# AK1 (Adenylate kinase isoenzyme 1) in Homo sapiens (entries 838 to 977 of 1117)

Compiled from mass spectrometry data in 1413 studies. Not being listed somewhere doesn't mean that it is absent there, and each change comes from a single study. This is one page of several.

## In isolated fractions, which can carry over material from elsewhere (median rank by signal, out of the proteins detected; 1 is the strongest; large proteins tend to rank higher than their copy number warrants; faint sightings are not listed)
• umbilical vein endothelial cells, mitochondria (Homo sapiens with Acinetobacter baumannii) | #670 of 2600 (1 study)
• fibroblasts, cytosol | #1000 of 6100 (1 study)
• fibroblasts, cytosol (Homo sapiens with Murine respirovirus) | #1000 of 5900 (1 study)
• BEAS-2B cells, cytoplasm | #860 of 3800 (1 study)
• neuroblastoma xenograft, plasma membrane | #930 of 4400 (1 study)
• HEK293 cells, cytosol | #830 of 3500 (1 study)
• MDA-MB-231 cells, membranes | #980 of 4300 (1 study)
• PANC-1 cells, extracellular vesicles | #750 of 2500 (1 study)
• SK-N-AS cells, plasma membrane | #980 of 4400 (1 study)
• naive pluripotent stem cells, chromatin | #1200 of 5600 (1 study)
• cancer-associated fibroblasts, culture medium | #1000 of 4100 (1 study)
• pancreatic cancer cell lines, culture medium | #1000 of 4100 (1 study)
• NGP cells, plasma membrane | #1200 of 5500 (1 study)
• lung cancer cell lines, culture medium | #1100 of 4100 (1 study)
• colorectal cancer cell lines, culture medium | #1100 of 4100 (1 study)
• 16HBE14o- cells, microvesicles | #1100 of 3800 (1 study)
• HBEC34-KT cells, culture medium | #1300 of 5000 (1 study)
• NBL-S cells, plasma membrane | #1400 of 4800 (1 study)
• SK-N-BE(2)-C cells, plasma membrane | #1500 of 4900 (1 study)
• HEK293T cells, microsomes | #1700 of 6400 (1 study)
• IMR-90 cells, insoluble fraction | #1800 of 7300 (1 study)

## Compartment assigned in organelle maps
• cytosol | U2OS cells, Flp-In 293 cells, HFFF2 cells, HEK293 cells, SGBS adipocytes, SGBS preadipocytes, iNeurons, HaCaT cells, CFBE41o- cells, A549 cells
• cytoplasm | MRC-5 cells, fibroblasts, liver, HCT116 cells

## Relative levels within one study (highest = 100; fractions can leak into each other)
• prostate cancer cell lines 100, thyroid cancer cells 73, stomach cancer cell lines 61, large intestine cancer cell lines 60, down to biliary tract cancer cell lines 19
• HCC1143 cells 100, T47D cells 85, SUM149PT cells 84, HCC38 cells 80, down to MCF7 cells 56
• HCC1937 cells 100, HCC1599 cells 60, HCC2157 cells 56, SUM185PE cells 54, down to BT-549 cells 34
• cortical neurons 100, neural progenitor cells 25, induced pluripotent stem cells 5
• hepatocytes 100, hepatic stellate cells 95, liver sinusoidal endothelial cells 88, Kupffer cells 3
• foreskin fibroblasts 100, embryoid bodies 28, induced pluripotent stem cells 23
• RKO cells 100, HT-29 cells 56, induced pluripotent stem cells 22
• foreskin fibroblasts 100, embryoid bodies 43, embryonic stem cells 32
• foreskin fibroblasts 100, embryoid bodies 41, embryonic stem cells 35
• ECRF24 cells 100, A-498 cells 67, Caki-2 cells 50, ACHN cells 27, down to Caki-1 cells 10
• T47D cells 100, HCC1937 cells 68, MDA-MB-415 cells 31, MCF7 cells 11, down to BT-20 cells 7
• SKM-1 cells 100, OCI-AML3 cells 87, MM6 cells 87, Mono-Mac-6 cells 75, down to U-937 cells 1
• SK-MEL-3 cells 100, G-361 cells 80, SK-MEL-1 cells 65, A375 cells 59, down to RPMI-7951 cells 38
• Kasumi-2 cells 100, SUP-B15 cells 69, RCH-ACV cells 61, TMD5 cells 55, down to CCRF-SB cells 5
• TT cells 100, COR-L24 cells 83, KYSE-270 cells 24, SU.86.86 cells 7
• foreskin fibroblasts 100, 2102Ep cells 30, embryonic stem cells 5
• lung alveoli 100, mature scar 51, fibroblastic foci 48
• cerebellar white matter 100, spinal cord 88, subplate 81, cerebellar cortex 72, down to medial ganglionic eminence 31
• NUGC cells 100, HFE cells 39, MKN cells 29
• HUVEC 100, iPSC-derived endothelial cells 40, induced pluripotent stem cells 8
• fractions of trophectoderm stem cells: extracellular vesicles 100, whole 63, nanovesicles 29
• CAL-33 cells 100, HEK293T cells 87, SK-N-AS cells 68, Jurkat cells 8
• HuH-1 cells 100, SNU-182 cells 92, SNU-387 cells 81, PH5CH hepatocytes 66, down to PLC/PRF/5 cells 22
• NCI-H1975 cells 100, BLM cells 63, SK-MEL-147 cells 61, K562 cells 53, down to MCF7 cells 32
• AsPC-1 cells 100, MIA PaCa-2 cells 77, Panc 10.05 cells 73, PANC-1 cells 60, down to SW1990 cells 38
• RKO cells 100, HepG2 cells 45, GAMG cells 45, LNCaP cells 36, down to Jurkat cells 1
• HuH-1 cells 100, SNU-182 cells 91, SNU-387 cells 81, PH5CH-LTm cells 68, down to PLC/PRF/5 cells 22
• NCI-H1975 cells culture medium 100, NCI-H1437 cells culture medium 80, NCI-H23 cells culture medium 41
• pancreatic stellate cells 100, PANC-1 and stellate cell co-culture 41, PANC-1 cells 30
• pancreatic stellate cells 100, PANC-1 and stellate cell co-culture 55, PANC-1 cells 40
• KURAMOCHI cells 100, NIH:OVCAR-3 cells 91, IGROV1 cells 90, ES-2 cells 81, down to CaOV3 cells 36
• red blood cells 100, reticulocytes 54, bone marrow reticulocytes 33
• fractions of neural stem cells: cytosol 100, whole 76, nucleus 18
• K562 cells 100, NOMO-1 cells 36, MOLM-16 cells 15
• MDA-MB-231 cells 100, MCF10A cells 75, BT-549 cells 44
• fractions of aorta: whole extract 100, anion exchange late peak 22, anion exchange early peak 20

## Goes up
• vemurafenib (24 h) vs untreated — human A375 melanoma cells — 1.9× (n=3)
• actinomycin D + nutlin-3a vs untreated — human A549 lung carcinoma cells (lysate) — 5.5× (n=3)
• bleomycin (60 ug/mL, 72 h) vs DMSO control — human A549 lung adenocarcinoma cells — 2.5× (n=5)
• cisplatin vs dimethylformamide vehicle — human A549 lung carcinoma cells — 1.6× (n=5)
• doxycycline-induced EWSR1-FLI1 knockdown vs untreated — human A673 Ewing sarcoma cells with doxycycline-inducible EWSR1-FLI1 shRNA — 1.9× (n=3)
• term vs second trimester gestation — extracellular vesicles isolated from human amniotic fluid — 2.5× (n=6)
• perihilar cholangiocarcinoma vs intrahepatic cholangiocarcinoma on normal liver — fresh-frozen tumour tissue from patients with liver or bile duct cancers — 6.1× (n=5)
• 7 days storage vs immediate processing, citrate tube — large extracellular vesicles isolated from blood plasma of healthy adults — 6.1× (n=3)
• SARS-CoV-2 infection (24 h) vs mock — human Calu-3 cells — 1.5× (n=3)
• day 43 vs day 0 of differentiation — human cerebral organoids derived from stem cells — 1.7× (n=4)
• day 70 vs day 0 of differentiation — human cerebral organoids derived from stem cells — 2.6× (n=4)
• day 120 vs day 0 of differentiation — human cerebral organoids derived from stem cells — 2.9× (n=4)
• 0.1% blood spike-in vs no blood — cerebrospinal fluid from human donors — 23× (n=4)
• 1% blood spike-in vs no blood — cerebrospinal fluid from human donors — 160× (n=4)
• subarachnoid hemorrhage vs control — cerebrospinal fluid from human patients — 2.3× (n=4)
• wild-type anastellin (30 µM, 24 h) vs untreated — conditioned basal media from primary human coronary artery smooth muscle cells — 2.7× (n=3)
• L37AY40A mutant anastellin (30 µM, 24 h) vs untreated — conditioned basal media from primary human coronary artery smooth muscle cells — 2.8× (n=3)
• neurons vs neural progenitor cells — cortical neurons differentiated from human induced pluripotent stem cells vs neural progenitor cells differentiated from human induced pluripotent stem cells — 3.9× (n=6)
• cortical organoids (IDMA medium) vs undifferentiated iPSCs — 10-week cortical organoids differentiated from human induced pluripotent stem cells vs human induced pluripotent stem cells (UCLiOO017-A-1 line) — 11× (n=3)
• cortical organoids (BrainPhys medium) vs undifferentiated iPSCs — 10-week cortical organoids differentiated from human induced pluripotent stem cells vs human induced pluripotent stem cells (UCLiOO017-A-1 line) — 10× (n=3)
• 14 days of differentiation (PBS) vs undifferentiated — human neural stem cells differentiated in culture for 14 days vs human neural stem cells in culture — 2.5× (n=3)
• 30 days of differentiation vs undifferentiated stem cells — human neocortex-derived neuroepithelial stem cell cultures — 4.7× (n=3)
• 60 days of differentiation vs undifferentiated stem cells — human neocortex-derived neuroepithelial stem cell cultures — 5.7× (n=3)
• 90 days of differentiation vs undifferentiated stem cells — human neocortex-derived neuroepithelial stem cell cultures — 6.5× (n=3)
• 120 days of differentiation vs undifferentiated stem cells — human neocortex-derived neuroepithelial stem cell cultures — 5× (n=2)
• rosiglitazone vs solvent control — adipocytes differentiated in culture from stromal vascular fraction cells of human subcutaneous adipose tissue — 1.5× (n=7)
• embryoid body differentiation vs undifferentiated stem cells — embryoid bodies differentiated from human H9 embryonic stem cells vs human H9 embryonic stem cells — 1.3× (n=3)
• late basophilic stage vs proerythroblast/early basophilic stage — FACS-sorted erythroid cells from in vitro differentiation of human CD34+ hematopoietic stem and progenitor cells — 1.6× (n=4)
• polychromatophilic stage vs late basophilic stage — FACS-sorted erythroid cells from in vitro differentiation of human CD34+ hematopoietic stem and progenitor cells — 1.6× (n=4)
• Barrett's esophagus vs normal esophagus — esophageal biopsies from humans — 2.8× (n=5)
• doxycycline-induced EWSR1-ERG knockdown vs untreated — human EW-3 Ewing sarcoma cells with doxycycline-inducible EWSR1-ERG shRNA — 1.6× (n=3)
• doxycycline-induced EWSR1-FLI1 knockdown vs untreated — human EW-7 Ewing sarcoma cells with doxycycline-inducible EWSR1-FLI1 shRNA — 1.8× (n=3)
• C9ORF72 frontotemporal dementia vs control — synaptosomes from postmortem human frontal cortex — 1.5× (n=10)
• 5 µM FRB44 vs untreated — patient-derived GNS166 glioma stem cells cultured as adherent neural stem cell cultures — 1.5× (n=4)
• YRDC knockdown vs control knockdown, both in high threonine medium — human GSC456 glioblastoma stem cells — 1.3× (n=4)
• ADAM12S overexpression vs ZsGreen control — human H1688 small cell lung cancer cells stably expressing ZsGreen — 1.6× (n=3)
• day 11 vs day 7 of culture — human hematopoietic stem cells cultured ex vivo — 7.2× (n=4)
• day 20 of HC3X differentiation vs day 0 undifferentiated — human induced pluripotent stem cells undergoing hepatogenic differentiation — 4.4× (n=4)
• HNF4A DNA-binding domain deletion vs wild type, at day 9 — hepatic progenitor cells (day 9 of differentiation) derived from human embryonic stem cells — 2× (n=4)
• HNF4A DNA-binding domain deletion vs wild type, at day 16 — immature hepatocytes (day 16 of differentiation) derived from human embryonic stem cells — 1.9× (n=4)
• testosterone, follistatin and myokine cocktail combined vs untreated — human embryonic stem cell-derived skeletal muscle myotubes (GENEA016 line) differentiated in culture — 1.6× (n=3)
• follistatin vs untreated — human embryonic stem cell-derived skeletal muscle myotubes (GENEA016 line) differentiated in culture — 1.9× (n=3)
• tangle-bearing neurons from Alzheimer's disease vs control neurons — laser-microdissected hippocampal neurons (CA1 and subiculum) from post-mortem human brain — 1.7× (n=11)
• venetoclax-azacitidine resistant subline vs parental — human HL-60 acute myeloid leukemia cells — quantified only in resistant (n=4)
• miR-940 overexpression vs control pre-miR transfection — human HT-1080 fibrosarcoma cells — 2× (n=4)
• PHD2 and GSTP1 double knockout vs control — human HT29 colorectal cancer cells — 2.3× (n=3)
• 25 µM mitragynine (24 h) vs DMSO vehicle — human HT-29 colorectal adenocarcinoma cells — 1.5× (n=5)
• ionizing radiation-induced senescence vs proliferating cells — human hTERT RPE-1 retinal pigment epithelial cells — 2.2× (n=4)
• day 7 vs day 0 of differentiation — human imBMEP-A immortalized bone marrow erythroid progenitor cells — 4.5× (n=8)
• replicative senescent vs proliferative, both ATP-supplemented — NP-40-soluble fraction of human IMR90 lung fibroblasts — 1.5× (n=4)
• Inflachromene (5 days) vs untreated — proliferative early-passage human IMR90 lung fibroblasts — 2.2× (n=3)
• Ngn2-induced neurons (18 days) vs hiPSCs — human hiPSC-derived Ngn2-induced neurons vs human hiPSCs — 8.7× (n=2)
• differentiation time point 10 vs time point 1 — human iPSC-derived NGN2-induced glutamatergic neurons — 4.1× (n=2)
• day 2 vs day 0 of neuronal differentiation — H9 human embryonic stem cells differentiating into induced neurons by NGN2 induction — 1.4× (n=2)
• day 4 vs day 0 of neuronal differentiation — H9 human embryonic stem cells differentiating into induced neurons by NGN2 induction — 1.9× (n=2)
• day 6 vs day 0 of neuronal differentiation — H9 human embryonic stem cells differentiating into induced neurons by NGN2 induction — 2× (n=2)
• day 8 vs day 0 of neuronal differentiation — H9 human embryonic stem cells differentiating into induced neurons by NGN2 induction — 2.9× (n=2); this study has 2 more such comparisons
• 9 days of differentiation vs undifferentiated iPSCs — human iPSC-derived NGN2-induced glial-free excitatory neurons (igNeurons) differentiated from iPSCs — 8.4× (n=3)
• day 40 neurons vs undifferentiated iPSCs — human iPSC-derived NGN2-induced glial-free excitatory neurons (igNeurons) differentiated from iPSCs — 13× (n=3)
• day 7 of neuronal induction vs undifferentiated iPSCs — human iPSC-derived cells carrying doxycycline-inducible NGN2, cultured feeder-free — 9.3× (n=3)
• day 14 of neuronal induction vs undifferentiated iPSCs — human iPSC-derived cells carrying doxycycline-inducible NGN2, cultured feeder-free — 11× (n=3)
• day 60 vs day 5 of maturation, wild type — human iPSC-derived cardiomyocytes — 13× (n=3)
• day 60 vs day 5 of maturation, cTnC D65A mutant — human iPSC-derived cardiomyocytes — 13× (n=3)
• iPSC-derived endothelial cells (day 21) vs undifferentiated iPSCs — human iPSC-derived endothelial cells vs human induced pluripotent stem cells — 5.2× (n=3)
• day 7 of neuronal differentiation vs undifferentiated iPSCs — human KOLF2.1J iPSCs differentiated into neurons in culture — 2.5× (n=5)
• day 10 of neuronal differentiation vs undifferentiated iPSCs — human KOLF2.1J iPSCs differentiated into neurons in culture — 6.5× (n=5)
• day 14 of neuronal differentiation vs undifferentiated iPSCs — human KOLF2.1J iPSCs differentiated into neurons in culture — 7.8× (n=5)
• day 21 of neuronal differentiation vs undifferentiated iPSCs — human KOLF2.1J iPSCs differentiated into neurons in culture — 8.8× (n=5)
• day 28 of neuronal differentiation vs undifferentiated iPSCs — human KOLF2.1J iPSCs differentiated into neurons in culture — 9.4× (n=5)
• day 3 vs day 0 of doxycycline-induced NGN3 differentiation — human NGN3-inducible iPSC-derived neurons (NGN3m line) differentiated in culture — 2.6× (n=3)
• day 5 vs day 0 of doxycycline-induced NGN3 differentiation — human NGN3-inducible iPSC-derived neurons (NGN3m line) differentiated in culture — 3.2× (n=3)
• ATP6V1E1 knockdown vs non-targeting control — lysosomes isolated by Lyso-IP from human K562 CRISPRi cells (total lysosomal extract) — 1.4× (n=3)
• LIN28A overexpression vs empty vector — human K562 cells stably transduced with a lentiviral vector — 1.4× (n=3)
• day 34 vs day 22 of differentiation — kidney organoids differentiated from human induced pluripotent stem cells — 1.7× (n=3)
• differentiation day 2 (48 h) vs proliferating myoblasts (day -1) — immortalized human KM155C25 skeletal muscle satellite cells — 1.5× (n=3)
• differentiation day 3 (72 h) vs proliferating myoblasts (day -1) — immortalized human KM155C25 skeletal muscle satellite cells — 2.4× (n=3)
• differentiation day 4 (96 h) vs proliferating myoblasts (day -1) — immortalized human KM155C25 skeletal muscle satellite cells — 3× (n=3)
• day 15 of differentiation vs day 0, wild type — human LUHMES cells differentiated towards neurons in culture — 4.4× (n=3)
• TGF-β1 (10 days) vs untreated — human MCF10A cells — 1.3× (n=2)
• tamoxifen-resistant (TAMR) vs parental, both serum-starved and unstimulated — human MCF7 breast cancer cells — 1.5× (n=3)
• long-term estrogen-deprived (LTED) cells in their own estrogen-free medium vs parental cells in normal medium — human MCF7 breast cancer cells — 1.5× (n=3)